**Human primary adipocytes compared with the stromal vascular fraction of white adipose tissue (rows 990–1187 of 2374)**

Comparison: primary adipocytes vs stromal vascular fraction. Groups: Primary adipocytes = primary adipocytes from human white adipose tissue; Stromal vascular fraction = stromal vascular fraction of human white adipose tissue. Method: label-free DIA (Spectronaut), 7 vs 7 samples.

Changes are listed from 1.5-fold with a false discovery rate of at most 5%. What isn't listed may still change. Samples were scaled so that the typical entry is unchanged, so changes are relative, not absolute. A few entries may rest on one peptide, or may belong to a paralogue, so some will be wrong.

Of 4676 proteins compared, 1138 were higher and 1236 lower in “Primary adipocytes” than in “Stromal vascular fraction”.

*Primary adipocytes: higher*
  SGCD – Delta-sarcoglycan; 2.4-fold, 7/7 agree
  KLC2 – Kinesin light chain 2; 2.4-fold, 7/7 agree
  HINT1 – Adenosine 5'-monophosphoramidase HINT1; 2.4-fold, 7/7 agree
  EHD1 – EH domain-containing protein 1; 2.4-fold, 7/7 agree
  MCEE – Methylmalonyl-CoA epimerase, mitochondrial; 2.4-fold, 7/7 agree
  CORO2B – Coronin-2B; 2.4-fold, 7/7 agree
  RHOT1 – Mitochondrial Rho GTPase 1; 2.4-fold, 7/7 agree
  PTRH2 – Peptidyl-tRNA hydrolase 2, mitochondrial; 2.4-fold, 7/7 agree
  ASPH – Aspartyl/asparaginyl beta-hydroxylase; 2.4-fold, 7/7 agree
  VAPB – Vesicle-associated membrane protein-associated protein B/C; 2.4-fold, 7/7 agree
  ADH1B – All-trans-retinol dehydrogenase [NAD(+)] ADH1B; 2.4-fold, 7/7 agree
  ACADM – Medium-chain specific acyl-CoA dehydrogenase, mitochondrial; 2.4-fold, 7/7 agree
  KIF15 – Kinesin-like protein KIF15; 2.4-fold, 7/7 agree
  PGGT1B – Geranylgeranyl transferase type-1 subunit beta; 2.4-fold, 7/7 agree
  SGCB – Beta-sarcoglycan; 2.4-fold, 7/7 agree
  HIC2 – Hypermethylated in cancer 2 protein; 2.4-fold, 7/7 agree
  APOL2 – Isoform of Q9BQE5, Apolipoprotein L2; 2.4-fold, 7/7 agree
  UFM1 – Ubiquitin-fold modifier 1; 2.4-fold, 7/7 agree
  ECH1 – Delta(3,5)-Delta(2,4)-dienoyl-CoA isomerase, mitochondrial; 2.4-fold, 7/7 agree
  ACSF2 – Medium-chain acyl-CoA ligase ACSF2, mitochondrial; 2.4-fold, 7/7 agree
  CYB5R1 – NADH-cytochrome b5 reductase 1; 2.4-fold, 7/7 agree
  SULT1A1 – Sulfotransferase 1A1; 2.4-fold, 7/7 agree
  STAT5A – Signal transducer and activator of transcription 5A; 2.4-fold, 7/7 agree
  PSPH – Phosphoserine phosphatase; 2.4-fold, 7/7 agree
  RPL10 – Large ribosomal subunit protein uL16; 2.4-fold, 7/7 agree
  PYCR1 – Pyrroline-5-carboxylate reductase 1, mitochondrial; 2.4-fold, 4/4 agree
  ETFDH – Electron transfer flavoprotein-ubiquinone oxidoreductase, mitochondrial; 2.4-fold, 7/7 agree
  MVK – Mevalonate kinase; 2.4-fold, 7/7 agree
  TMCO4 – Transmembrane and coiled-coil domain-containing protein 4; 2.4-fold, 4/4 agree
  AP3M2 – AP-3 complex subunit mu-2; 2.4-fold, 5/5 agree
  FLAD1 – FAD synthase; 2.4-fold, 7/7 agree
  GCC2 – GRIP and coiled-coil domain-containing protein 2; 2.4-fold, 3/3 agree
  TMEM120A – Transmembrane protein 120A; 2.3-fold, 7/7 agree
  ACAA2 – 3-ketoacyl-CoA thiolase, mitochondrial; 2.3-fold, 7/7 agree
  ALG11 – GDP-Man:Man(3)GlcNAc(2)-PP-Dol alpha-1,2-mannosyltransferase; 2.3-fold, 7/7 agree
  ALDH1A3 – Retinaldehyde dehydrogenase 3; 2.3-fold, 6/6 agree
  HIBCH – 3-hydroxyisobutyryl-CoA hydrolase, mitochondrial; 2.3-fold, 7/7 agree
  PLEKHG5 – Pleckstrin homology domain-containing family G member 5; 2.3-fold, 7/7 agree
  S100A16 – Protein S100-A16; 2.3-fold, 7/7 agree
  ENSG00000262660 – ENSG00000262660 readthrough, cDNA FLJ60124, highly similar to Mitochondrial dicarboxylate carrier; 2.3-fold, 7/7 agree
  EIF4EBP2 – Eukaryotic translation initiation factor 4E-binding protein 2; 2.3-fold, 7/7 agree
  PRKAR2A – cAMP-dependent protein kinase type II-alpha regulatory subunit; 2.3-fold, 7/7 agree
  PYROXD2 – Pyridine nucleotide-disulfide oxidoreductase domain-containing protein 2; 2.3-fold, 7/7 agree
  GPI – Glucose-6-phosphate isomerase; 2.3-fold, 7/7 agree
  GNPAT – Dihydroxyacetone phosphate acyltransferase; 2.3-fold, 7/7 agree
  STEAP2 – Metalloreductase STEAP2; 2.3-fold, 6/6 agree
  MECR – Enoyl-[acyl-carrier-protein] reductase, mitochondrial; 2.3-fold, 7/7 agree
  TAX1BP3 – Tax1-binding protein 3; 2.3-fold, 7/7 agree
  NDUFB7 – NADH dehydrogenase [ubiquinone] 1 beta subcomplex subunit 7; 2.3-fold, 7/7 agree
  TTC38 – Tetratricopeptide repeat protein 38; 2.3-fold, 7/7 agree
  RMND1 – Required for meiotic nuclear division protein 1 homolog; 2.3-fold, 7/7 agree
  ATP5ME – ATP synthase F(0) complex subunit e, mitochondrial; 2.3-fold, 7/7 agree
  DHODH – Dihydroorotate dehydrogenase (quinone), mitochondrial; 2.3-fold, 7/7 agree
  WDR13 – WD repeat-containing protein 13; 2.3-fold, 7/7 agree
  DHRS1 – Dehydrogenase/reductase SDR family member 1; 2.3-fold, 7/7 agree
  VPS35 – Vacuolar protein sorting-associated protein 35; 2.3-fold, 7/7 agree
  VCL – Vinculin; 2.3-fold, 7/7 agree
  CALM1/CALM2/CALM3 – Calmodulin-1; 2.3-fold, 7/7 agree
  YWHAE – 14-3-3 protein epsilon; 2.3-fold, 7/7 agree
  VIM – Vimentin; 2.3-fold, 7/7 agree
  NT5DC1 – 5'-nucleotidase domain-containing protein 1; 2.3-fold, 7/7 agree
  KIF1B – Kinesin-like protein KIF1B; 2.3-fold, 6/7 agree
  TOR1AIP2 – Torsin-1A-interacting protein 2; 2.3-fold, 7/7 agree
  TSC1 – Hamartin; 2.3-fold, 3/3 agree
  TMEM70 – Transmembrane protein 70, mitochondrial; 2.3-fold, 6/6 agree
  BRAT1 – Integrator complex assembly factor BRAT1; 2.3-fold, 6/6 agree
  PPP1R14A – Protein phosphatase 1 regulatory subunit 14A; 2.3-fold, 7/7 agree
  TJP2 – Tight junction protein 2; 2.3-fold, 7/7 agree
  LIN7C – Protein lin-7 homolog C; 2.3-fold, 7/7 agree
  YIPF6 – Protein YIPF6; 2.3-fold, 7/7 agree
  SMIM12 – Small integral membrane protein 12; 2.3-fold, 7/7 agree
  ALDH6A1 – Methylmalonate-semialdehyde/malonate-semialdehyde dehydrogenase [acylating], mitochondrial; 2.3-fold, 7/7 agree
  TMEM205 – Transmembrane protein 205; 2.3-fold, 7/7 agree
  UBL3 – Ubiquitin-like protein 3; 2.3-fold, 7/7 agree
  DDR2 – Discoidin domain-containing receptor 2; 2.3-fold, 7/7 agree
  ANXA6 – Annexin A6; 2.3-fold, 7/7 agree
  CD99L2 – CD99 antigen-like protein 2; 2.3-fold, 7/7 agree
  KLB – Beta-klotho; 2.3-fold, 7/7 agree
  JAGN1 – Protein jagunal homolog 1; 2.3-fold, 5/5 agree
  PAFAH2 – Platelet-activating factor acetylhydrolase 2, cytoplasmic; 2.3-fold, 5/5 agree
  MRPS6 – Small ribosomal subunit protein bS6m; 2.3-fold, 7/7 agree
  GPC6 – Glypican-6; 2.3-fold, 7/7 agree
  CSTB – Cystatin-B; 2.3-fold, 7/7 agree
  ANXA1 – Annexin A1; 2.3-fold, 7/7 agree
  GNA12 – Guanine nucleotide-binding protein subunit alpha-12; 2.3-fold, 6/6 agree
  GLO1 – Lactoylglutathione lyase; 2.3-fold, 7/7 agree
  COMMD2 – COMM domain-containing protein 2; 2.3-fold, 7/7 agree
  HRAS – GTPase HRas; 2.2-fold, 7/7 agree
  LAMA2 – Laminin subunit alpha-2; 2.2-fold, 7/7 agree
  CPM – Carboxypeptidase M; 2.2-fold, 7/7 agree
  DDAH2 – Putative hydrolase DDAH2; 2.2-fold, 7/7 agree
  PEBP1 – Phosphatidylethanolamine-binding protein 1; 2.2-fold, 7/7 agree
  CCDC50 – Coiled-coil domain-containing protein 50; 2.2-fold, 7/7 agree
  MFN2 – Mitofusin-2; 2.2-fold, 7/7 agree
  INTS1 – Integrator complex subunit 1; 2.2-fold, 4/4 agree
  AP1M2 – Isoform of Q9Y6Q5, MHD domain-containing protein; 2.2-fold, 7/7 agree
  BIN1 – Myc box-dependent-interacting protein 1; 2.2-fold, 7/7 agree
  CKMT2 – Creatine kinase S-type, mitochondrial; 2.2-fold, 7/7 agree
  DRG2 – Developmentally-regulated GTP-binding protein 2; 2.2-fold, 7/7 agree

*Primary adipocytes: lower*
  SMU1 – WD40 repeat-containing protein SMU1; 3.2-fold, 6/6 agree
  CNPY4 – Protein canopy homolog 4; 3.2-fold, 7/7 agree
  WDR43 – WD repeat-containing protein 43; 3.2-fold, 4/4 agree
  ANK2 – Isoform of Q01484, Ankyrin-2; 3.1-fold, 7/7 agree
  WDR1 – WD repeat-containing protein 1; 3.1-fold, 7/7 agree
  ABCA8 – ABC-type organic anion transporter ABCA8; 3.1-fold, 7/7 agree
  PAPSS1 – Bifunctional 3'-phosphoadenosine 5'-phosphosulfate synthase 1; 3.1-fold, 5/5 agree
  AGO2 – Protein argonaute-2; 3.1-fold, 7/7 agree
  GLG1 – Golgi apparatus protein 1; 3.1-fold, 7/7 agree
  PRPSAP2 – Phosphoribosyl pyrophosphate synthase-associated protein 2; 3.1-fold, 7/7 agree
  NOP56 – Nucleolar protein 56; 3.1-fold, 7/7 agree
  CHD4 – Isoform of Q14839, DNA helicase; 3.1-fold, 6/7 agree
  TPP2 – Tripeptidyl-peptidase 2; 3.1-fold, 7/7 agree
  SAFB – Scaffold attachment factor B1; 3.1-fold, 7/7 agree
  AMPD3 – AMP deaminase 3; 3.1-fold, 6/6 agree
  UBFD1 – Ubiquitin domain-containing protein UBFD1; 3.1-fold, 6/7 agree
  IGHG1 – Immunoglobulin heavy constant gamma 1; 3.1-fold, 7/7 agree
  POLR2B – DNA-directed RNA polymerase II subunit RPB2; 3.1-fold, 7/7 agree
  SP100 – Nuclear autoantigen Sp-100; 3.1-fold, 7/7 agree
  ATP1A1 – Sodium/potassium-transporting ATPase subunit alpha-1; 3.1-fold, 7/7 agree
  DYSF – Dysferlin; 3.1-fold, 3/3 agree
  AGO1 – Protein argonaute-1; 3.1-fold, 4/4 agree
  CTNND1 – Catenin delta-1; 3.1-fold, 7/7 agree
  MYO1D – Unconventional myosin-Id; 3.1-fold, 5/7 agree
  SNRPD3 – Small nuclear ribonucleoprotein Sm D3; 3.1-fold, 7/7 agree
  STK10 – Serine/threonine-protein kinase 10; 3.1-fold, 3/3 agree
  SH3BGRL2 – SH3 domain-binding glutamic acid-rich-like protein 2; 3.1-fold, 6/6 agree
  PRPF3 – U4/U6 small nuclear ribonucleoprotein Prp3; 3-fold, 6/6 agree
  HDGF – Hepatoma-derived growth factor; 3-fold, 7/7 agree
  SF1 – Splicing factor 1; 3-fold, 2/2 agree
  ARPC4 – Actin-related protein 2/3 complex subunit 4; 3-fold, 7/7 agree
  SRSF7 – Serine/arginine-rich splicing factor 7; 3-fold, 7/7 agree
  HNRNPH1 – Heterogeneous nuclear ribonucleoprotein H; 3-fold, 7/7 agree
  FGG – Fibrinogen gamma chain; 3-fold, 7/7 agree
  SART1 – U4/U6.U5 tri-snRNP-associated protein 1; 3-fold, 2/2 agree
  PRPF8 – Pre-mRNA-processing-splicing factor 8; 3-fold, 7/7 agree
  CWF19L1 – CWF19-like protein 1; 3-fold, 4/4 agree
  SLC44A2 – Choline transporter-like protein 2; 3-fold, 7/7 agree
  HMGB1 – High mobility group protein B1; 3-fold, 7/7 agree
  PDE4D – 3',5'-cyclic-AMP phosphodiesterase 4D; 3-fold, 7/7 agree
  HMGN2 – Non-histone chromosomal protein HMG-17; 3-fold, 7/7 agree
  SF3B1 – Splicing factor 3B subunit 1; 3-fold, 7/7 agree
  MMP14 – Matrix metalloproteinase-14; 3-fold, 4/4 agree
  MYO5A – Unconventional myosin-Va; 3-fold, 7/7 agree
  MAD1L1 – Mitotic spindle assembly checkpoint protein MAD1; 3-fold, 6/6 agree
  SMARCA2 – SWI/SNF-related matrix-associated actin-dependent regulator of chromatin subfamily A member 2; 3-fold, 6/6 agree
  FBLN2 – Fibulin-2; 3-fold, 3/3 agree
  IGLC2/IGLC3 – Immunoglobulin lambda constant 2; 3-fold, 5/6 agree
  FUCA1 – Tissue alpha-L-fucosidase; 3-fold, 7/7 agree
  LBR – Delta(14)-sterol reductase LBR; 3-fold, 6/7 agree
  OSTF1 – Osteoclast-stimulating factor 1; 3-fold, 7/7 agree
  SMARCE1 – SWI/SNF-related matrix-associated actin-dependent regulator of chromatin subfamily E member 1; 3-fold, 7/7 agree
  RBM12B – RNA-binding protein 12B; 3-fold, 3/3 agree
  SH3BGRL – Adapter SH3BGRL; 3-fold, 7/7 agree
  FARP1 – FERM, ARHGEF and pleckstrin domain-containing protein 1; 2.9-fold, 6/6 agree
  BUD31 – Protein BUD31 homolog; 2.9-fold, 7/7 agree
  NHERF2 – Na(+)/H(+) exchange regulatory cofactor NHE-RF2; 2.9-fold, 7/7 agree
  HNRNPUL2 – Heterogeneous nuclear ribonucleoprotein U-like protein 2; 2.9-fold, 7/7 agree
  MGAT2 – Alpha-1,6-mannosyl-glycoprotein 2-beta-N-acetylglucosaminyltransferase; 2.9-fold, 3/3 agree
  XRCC6 – X-ray repair cross-complementing protein 6; 2.9-fold, 7/7 agree
  NMNAT1 – Nicotinamide/nicotinic acid mononucleotide adenylyltransferase 1; 2.9-fold, 7/7 agree
  ZBTB20 – Zinc finger and BTB domain-containing protein 20; 2.9-fold, 3/3 agree
  YLPM1 – YLP motif-containing protein 1; 2.9-fold, 7/7 agree
  TNFAIP2 – Tumor necrosis factor alpha-induced protein 2; 2.9-fold, 7/7 agree
  DIAPH1 – Protein diaphanous homolog 1; 2.9-fold, 7/7 agree
  ACTL6A – Actin-like protein 6A; 2.9-fold, 2/2 agree
  PDPR – Pyruvate dehydrogenase phosphatase regulatory subunit, mitochondrial; 2.9-fold, 7/7 agree
  DDX39B – Spliceosome RNA helicase DDX39B; 2.9-fold, 7/7 agree
  SORD – Sorbitol dehydrogenase; 2.9-fold, 5/5 agree
  AP1B1 – AP-1 complex subunit beta-1; 2.9-fold, 7/7 agree
  LUC7L2 – Putative RNA-binding protein Luc7-like 2; 2.9-fold, 7/7 agree
  DAD1 – Dolichyl-diphosphooligosaccharide--protein glycosyltransferase subunit DAD1; 2.9-fold, 7/7 agree
  DCAF7 – DDB1- and CUL4-associated factor 7; 2.9-fold, 6/6 agree
  PKP4 – Plakophilin-4; 2.9-fold, 5/5 agree
  DKC1 – H/ACA ribonucleoprotein complex subunit DKC1; 2.9-fold, 7/7 agree
  EXD2 – Exonuclease 3'-5' domain-containing protein 2; 2.9-fold, 6/6 agree
  RFC2 – Replication factor C subunit 2; 2.9-fold, 2/2 agree
  ADPGK – ADP-dependent glucokinase; 2.9-fold, 7/7 agree
  SF3A2 – Splicing factor 3A subunit 2; 2.9-fold, 7/7 agree
  PDLIM7 – PDZ and LIM domain protein 7; 2.9-fold, 6/6 agree
  NFAT5 – Nuclear factor of activated T-cells 5; 2.9-fold, 5/5 agree
  C2CD5 – C2 domain-containing protein 5; 2.9-fold, 7/7 agree
  NOP2 – 28S rRNA (cytosine(4447)-C(5))-methyltransferase; 2.9-fold, 6/6 agree
  DDX17 – Probable ATP-dependent RNA helicase DDX17; 2.9-fold, 7/7 agree
  UBE2O – (E3-independent) E2 ubiquitin-conjugating enzyme; 2.9-fold, 6/6 agree
  RBM25 – RNA-binding protein 25; 2.9-fold, 7/7 agree
  NCL – Nucleolin; 2.9-fold, 7/7 agree
  ACLY – ATP-citrate synthase; 2.8-fold, 7/7 agree
  PLOD3 – Multifunctional procollagen lysine hydroxylase and glycosyltransferase LH3; 2.8-fold, 7/7 agree
  SET – Protein SET; 2.8-fold, 7/7 agree
  DOCK1 – Dedicator of cytokinesis protein 1; 2.8-fold, 6/6 agree
  NCAPH – Condensin complex subunit 2; 2.8-fold, 2/2 agree
  ZFYVE19 – Abscission/NoCut checkpoint regulator; 2.8-fold, 7/7 agree
  MAPRE2 – Microtubule-associated protein RP/EB family member 2; 2.8-fold, 7/7 agree
  CCAR1 – Cell division cycle and apoptosis regulator protein 1; 2.8-fold, 5/5 agree
  HNRNPC – Isoform of P07910, RRM domain-containing protein; 2.8-fold, 7/7 agree
  KHSRP – Far upstream element-binding protein 2; 2.8-fold, 7/7 agree
  ENSEMBL:ENSBTAP00000034412 – taurus) similar to C4b-binding protein alpha chain; 2.8-fold, 4/4 agree
  LAS1L – Ribosomal biogenesis protein LAS1L; 2.8-fold, 2/2 agree